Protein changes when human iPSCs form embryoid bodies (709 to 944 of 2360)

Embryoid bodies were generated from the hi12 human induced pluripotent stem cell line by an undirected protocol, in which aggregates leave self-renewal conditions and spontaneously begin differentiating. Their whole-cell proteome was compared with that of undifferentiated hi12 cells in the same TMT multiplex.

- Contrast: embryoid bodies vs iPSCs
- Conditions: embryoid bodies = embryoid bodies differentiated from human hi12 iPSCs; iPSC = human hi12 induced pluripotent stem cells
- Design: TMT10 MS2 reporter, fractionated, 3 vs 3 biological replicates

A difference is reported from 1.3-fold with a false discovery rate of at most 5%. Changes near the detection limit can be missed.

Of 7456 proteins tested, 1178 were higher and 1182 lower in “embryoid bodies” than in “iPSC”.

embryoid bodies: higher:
- ARHGAP29 [Q52LW3]  1.9×, 3/3 agree
- SIRT2 [Q8IXJ6]  1.9×, 3/3 agree
- PBX1/PBX3 [P40424]  1.9×, 3/3 agree
- CA8 [P35219]  1.9×, 3/3 agree
- H2AC21 [Q8IUE6]  1.9×, 3/3 agree
- LGALS3BP [Q08380]  1.9×, 3/3 agree
- MEX3B [Q6ZN04]  1.9×, 3/3 agree
- TECPR1 [Q7Z6L1]  1.9×, 3/3 agree
- MTHFSD [Q2M296]  1.9×, 3/3 agree
- EPHA2 [P29317]  1.9×, 3/3 agree
- EPM2AIP1 [Q7L775]  1.9×, 3/3 agree
- NDRG1 [Q92597]  1.9×, 3/3 agree
- OBI1 [Q5W0B1]  1.9×, 3/3 agree
- EPHB2 [P29323]  1.9×, 3/3 agree
- CDA [P32320]  1.9×, 3/3 agree
- HAPLN1 [P10915]  1.9×, 3/3 agree
- COL1A1 [P02452]  1.9×, 3/3 agree
- NHS [Q6T4R5]  1.9×, 3/3 agree
- S100A13 [Q99584]  1.9×, 3/3 agree
- ZNF512 [Q96ME7]  1.9×, 3/3 agree
- BBX [Q8WY36]  1.9×, 3/3 agree
- AGPAT4 [Q9NRZ5]  1.9×, 3/3 agree
- ARSB [P15848]  1.9×, 3/3 agree
- ANP32B [Q92688]  1.8×, 3/3 agree
- MED25 [Q71SY5]  1.8×, 3/3 agree
- SETD1B [Q9UPS6]  1.8×, 3/3 agree
- MSL1 [Q68DK7]  1.8×, 3/3 agree
- SMAD3 [P84022]  1.8×, 3/3 agree
- TPM2 [P07951]  1.8×, 3/3 agree
- DXO [O77932]  1.8×, 3/3 agree
- IFT140 [Q96RY7]  1.8×, 3/3 agree
- RBM23 [Q86U06]  1.8×, 3/3 agree
- CKAP4 [Q07065]  1.8×, 3/3 agree
- ITGA5 [P08648]  1.8×, 3/3 agree
- MTURN [Q8N3F0]  1.8×, 2/2 agree
- SULF1 [Q8IWU6]  1.8×, 3/3 agree
- CIRBP [Q14011]  1.8×, 3/3 agree
- PLCD1 [P51178]  1.8×, 3/3 agree
- MARCKS [P29966]  1.8×, 3/3 agree
- GPC6 [Q9Y625]  1.8×, 3/3 agree
- FLNC [Q14315]  1.8×, 3/3 agree
- NIN [Q8N4C6]  1.8×, 3/3 agree
- EPDR1 [Q9UM22]  1.8×, 3/3 agree
- FNTB [P49356]  1.8×, 3/3 agree
- H1-3 [P16402]  1.8×, 3/3 agree
- C5orf24 [Q7Z6I8]  1.8×, 3/3 agree
- BACC1 [Q8IXM2]  1.8×, 3/3 agree
- C2CD4C [Q8TF44]  1.8×, 3/3 agree
- PRAF2 [O60831]  1.8×, 3/3 agree
- SUCO [Q9UBS9]  1.8×, 3/3 agree
- CBX1 [P83916]  1.8×, 3/3 agree
- GSN [P06396]  1.8×, 3/3 agree
- MYL3/MYL1 [P08590]  1.8×, 3/3 agree
- RBM24/RBM38 [Q9BX46]  1.8×, 3/3 agree
- SIRPA [P78324]  1.8×, 3/3 agree
- ZNF768 [Q9H5H4]  1.8×, 3/3 agree
- TBL2 [Q9Y4P3]  1.8×, 3/3 agree
- MT-CO2 [P00403]  1.8×, 3/3 agree
- AMPH [P49418]  1.8×, 3/3 agree
- CRACD [Q6ZU35]  1.8×, 3/3 agree
- DYNC2H1 [Q8NCM8]  1.8×, 3/3 agree
- MTRES1 [Q9P0P8]  1.8×, 3/3 agree
- PSMC3IP [Q9P2W1]  1.8×, 3/3 agree
- SCAMP4 [Q969E2]  1.8×, 3/3 agree
- COL15A1 [P39059]  1.8×, 3/3 agree
- CRYZL1 [O95825]  1.8×, 3/3 agree
- NDN [Q99608]  1.8×, 3/3 agree
- ARFGAP3 [Q9NP61]  1.8×, 3/3 agree
- NOVA1 [P51513]  1.8×, 3/3 agree
- LYRM2 [Q9NU23]  1.8×, 3/3 agree
- MELTF [P08582]  1.8×, 3/3 agree
- MEX3A [A1L020]  1.8×, 3/3 agree
- COBLL1 [Q53SF7]  1.8×, 3/3 agree
- ZNF423 [Q2M1K9]  1.8×, 3/3 agree
- SLC7A6 [Q92536]  1.8×, 3/3 agree
- RUFY3 [Q7L099]  1.8×, 3/3 agree
- RNF2 [Q99496]  1.8×, 3/3 agree
- UBQLN4 [Q9NRR5]  1.8×, 3/3 agree
- CPS1 [P31327]  1.8×, 3/3 agree
- MAGI3 [Q5TCQ9]  1.7×, 3/3 agree
- ABLIM1 [O14639]  1.7×, 3/3 agree
- TRNAU1AP [Q9NX07]  1.7×, 3/3 agree
- FBN1 [P35555]  1.7×, 3/3 agree
- SARM1 [Q6SZW1]  1.7×, 3/3 agree
- CNN3 [Q15417]  1.7×, 3/3 agree
- ANTXR2 [P58335]  1.7×, 3/3 agree
- NEIL2 [Q969S2]  1.7×, 3/3 agree
- TUBB2A [Q13885]  1.7×, 3/3 agree
- KCNMA1 [A0A1W2PQK5]  1.7×, 3/3 agree
- IL17RD [Q8NFM7]  1.7×, 3/3 agree
- ZBTB33 [Q86T24]  1.7×, 3/3 agree
- NAGA [P17050]  1.7×, 3/3 agree
- SCAPER [Q9BY12]  1.7×, 3/3 agree
- MAPKAPK2 [P49137]  1.7×, 3/3 agree
- FNDC3A [Q9Y2H6]  1.7×, 3/3 agree
- GNS [P15586]  1.7×, 3/3 agree
- KDM5A [P29375]  1.7×, 3/3 agree
- DYNLL2 [Q96FJ2]  1.7×, 3/3 agree
- PRDX2 [P32119]  1.7×, 3/3 agree
- MAOA [P21397]  1.7×, 3/3 agree
- RHBDD2 [Q6NTF9]  1.7×, 3/3 agree
- AKT1 [P31749]  1.7×, 3/3 agree
- PSMD9 [O00233]  1.7×, 3/3 agree
- DPY19L3 [Q6ZPD9]  1.7×, 3/3 agree
- GOLT1B [Q9Y3E0]  1.7×, 3/3 agree
- PON2 [Q15165]  1.7×, 3/3 agree
- ANXA6 [P08133]  1.7×, 3/3 agree
- EPB41 [P11171]  1.7×, 3/3 agree
- SCRN2 [Q96FV2]  1.7×, 3/3 agree
- XXYLT1 [Q8NBI6]  1.7×, 3/3 agree
- FBN3 [Q75N90]  1.7×, 3/3 agree
- PFN2 [C9J0J7]  1.7×, 3/3 agree
- SLC27A1 [Q6PCB7]  1.7×, 3/3 agree
- PARVA [Q9NVD7]  1.7×, 3/3 agree
- LYRM7 [Q5U5X0]  1.7×, 3/3 agree
- CTSB [P07858]  1.7×, 3/3 agree
- CDYL [Q9Y232]  1.7×, 3/3 agree
- MPDZ [O75970]  1.7×, 3/3 agree

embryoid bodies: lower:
- RAB43 [Q86YS6]  1.8×, 3/3 agree
- ACSL1 [P33121]  1.8×, 3/3 agree
- ITGA6 [P23229]  1.8×, 3/3 agree
- TXN [P10599]  1.8×, 3/3 agree
- TRAF3IP2 [O43734]  1.8×, 3/3 agree
- LSR [Q86X29]  1.8×, 3/3 agree
- PHETA2 [Q6ICB4]  1.8×, 3/3 agree
- TTK [P33981]  1.8×, 3/3 agree
- NFIC [P08651]  1.8×, 3/3 agree
- DPH2 [Q9BQC3]  1.8×, 3/3 agree
- FADS2 [O95864]  1.8×, 3/3 agree
- CYB5R2 [Q6BCY4]  1.8×, 3/3 agree
- ZNF544 [Q6NX49]  1.8×, 3/3 agree
- DUT [P33316]  1.8×, 3/3 agree
- DHCR24 [Q15392]  1.8×, 3/3 agree
- YBX3 [P16989]  1.8×, 3/3 agree
- WWP2 [O00308]  1.8×, 3/3 agree
- SPRYD4 [Q8WW59]  1.8×, 3/3 agree
- BID [P55957]  1.8×, 3/3 agree
- FBLN1 [P23142]  1.8×, 3/3 agree
- HMOX1 [P09601]  1.8×, 3/3 agree
- STX6 [O43752]  1.8×, 3/3 agree
- TK1 [P04183]  1.8×, 3/3 agree
- ACAA2 [P42765]  1.8×, 3/3 agree
- ARFGEF1 [Q9Y6D6]  1.8×, 3/3 agree
- RAB34 [Q9BZG1]  1.8×, 3/3 agree
- NMI [Q13287]  1.8×, 3/3 agree
- RTKN [Q9BST9]  1.8×, 3/3 agree
- CEBPB [P17676]  1.8×, 3/3 agree
- CCDC14 [Q49A88]  1.8×, 3/3 agree
- SYNGR1 [O43759]  1.8×, 3/3 agree
- ECHDC1 [Q9NTX5]  1.8×, 3/3 agree
- STMN3 [Q9NZ72]  1.8×, 3/3 agree
- SAMHD1 [Q9Y3Z3]  1.8×, 3/3 agree
- DEF6 [Q9H4E7]  1.8×, 3/3 agree
- MFGE8 [Q08431]  1.7×, 3/3 agree
- PLCXD1 [Q9NUJ7]  1.7×, 3/3 agree
- WBP2 [Q969T9]  1.7×, 3/3 agree
- CTU1 [Q7Z7A3]  1.7×, 3/3 agree
- SPR [P35270]  1.7×, 3/3 agree
- ETV6 [P41212]  1.7×, 3/3 agree
- GOLPH3L [Q9H4A5]  1.7×, 3/3 agree
- SLC19A1 [P41440]  1.7×, 3/3 agree
- RAB12 [Q6IQ22]  1.7×, 3/3 agree
- PRORP [O15091]  1.7×, 3/3 agree
- HSD17B12 [Q53GQ0]  1.7×, 3/3 agree
- THEMIS2 [Q5TEJ8]  1.7×, 3/3 agree
- SLC31A1 [O15431]  1.7×, 3/3 agree
- PTGES2 [Q9H7Z7]  1.7×, 3/3 agree
- SEMA6A [Q9H2E6]  1.7×, 3/3 agree
- KANK1 [Q14678]  1.7×, 3/3 agree
- COQ8A [Q8NI60]  1.7×, 3/3 agree
- TFB1M [Q8WVM0]  1.7×, 3/3 agree
- TBC1D2 [Q9BYX2]  1.7×, 3/3 agree
- KCTD3 [Q9Y597]  1.7×, 3/3 agree
- ARHGEF10 [O15013]  1.7×, 3/3 agree
- TRIM21 [P19474]  1.7×, 3/3 agree
- FUCA2 [Q9BTY2]  1.7×, 3/3 agree
- TSR3 [Q9UJK0]  1.7×, 3/3 agree
- CABLES1 [Q8TDN4]  1.7×, 3/3 agree
- EIF4EBP1 [Q13541]  1.7×, 3/3 agree
- DDX49 [Q9Y6V7]  1.7×, 3/3 agree
- ALDH1B1 [P30837]  1.7×, 3/3 agree
- MOCOS [Q96EN8]  1.7×, 3/3 agree
- TOMM6 [Q96B49]  1.7×, 3/3 agree
- N4BP3 [O15049]  1.7×, 3/3 agree
- SPTLC2 [O15270]  1.7×, 3/3 agree
- PHC1 [P78364]  1.7×, 3/3 agree
- SMS [P52788]  1.7×, 3/3 agree
- GULP1 [Q9UBP9]  1.7×, 3/3 agree
- KBTBD7 [Q8WVZ9]  1.7×, 3/3 agree
- PDE5A [O76074]  1.7×, 3/3 agree
- CHPF [Q8IZ52]  1.7×, 3/3 agree
- MYBBP1A [Q9BQG0]  1.7×, 3/3 agree
- ACSL3 [O95573]  1.7×, 3/3 agree
- FGD4 [Q96M96]  1.7×, 3/3 agree
- CXCL12 [P48061]  1.7×, 3/3 agree
- HMMR [O75330]  1.7×, 3/3 agree
- BAIAP2L1 [Q9UHR4]  1.7×, 3/3 agree
- GPBP1 [Q86WP2]  1.7×, 3/3 agree
- MCL1 [Q07820]  1.7×, 3/3 agree
- NAT1 [P18440]  1.7×, 3/3 agree
- TRIM56 [Q9BRZ2]  1.7×, 3/3 agree
- FAM117B [Q6P1L5]  1.7×, 3/3 agree
- PLCB3 [Q01970]  1.7×, 3/3 agree
- PPM1B [O75688]  1.7×, 3/3 agree
- RNF113A [O15541]  1.7×, 3/3 agree
- SPART [Q8N0X7]  1.7×, 3/3 agree
- DVL3 [Q92997]  1.7×, 3/3 agree
- GLUL [P15104]  1.7×, 3/3 agree
- HLA-C [P10321]  1.7×, 3/3 agree
- GIGYF1 [O75420]  1.7×, 3/3 agree
- DDX24 [Q9GZR7]  1.7×, 3/3 agree
- LMO7 [Q8WWI1]  1.7×, 3/3 agree
- TBRG4 [Q969Z0]  1.7×, 3/3 agree
- RAB39A [Q14964]  1.7×, 3/3 agree
- VASP [P50552]  1.7×, 3/3 agree
- EZR [P15311]  1.7×, 3/3 agree
- CD320 [Q9NPF0]  1.7×, 3/3 agree
- ATP5IF1 [Q9UII2]  1.7×, 3/3 agree
- TRAF7 [Q6Q0C0]  1.7×, 3/3 agree
- CAPN5 [O15484]  1.7×, 3/3 agree
- DHX29 [Q7Z478]  1.7×, 3/3 agree
- CC2D1A [Q6P1N0]  1.7×, 3/3 agree
- CHTF8 [P0CG13]  1.7×, 3/3 agree
- GTF2H2C/GTF2H2 [Q6P1K8]  1.7×, 3/3 agree
- EHBP1 [Q8NDI1]  1.7×, 3/3 agree
- KBTBD8 [Q8NFY9]  1.7×, 3/3 agree
- CACNA2D1 [P54289]  1.7×, 3/3 agree
- TCF7L2 [Q9NQB0]  1.7×, 3/3 agree
- AACS [Q86V21]  1.7×, 3/3 agree
- ARMCX2 [Q7L311]  1.7×, 3/3 agree
- TMEM63B [Q5T3F8]  1.7×, 3/3 agree
- PDF [Q9HBH1]  1.7×, 3/3 agree
- STAMBPL1 [Q96FJ0]  1.7×, 3/3 agree
- ACLY [P53396]  1.7×, 3/3 agree
- DDX3Y [O15523]  1.7×, 3/3 agree
- TMEM131L [A2VDJ0]  1.7×, 3/3 agree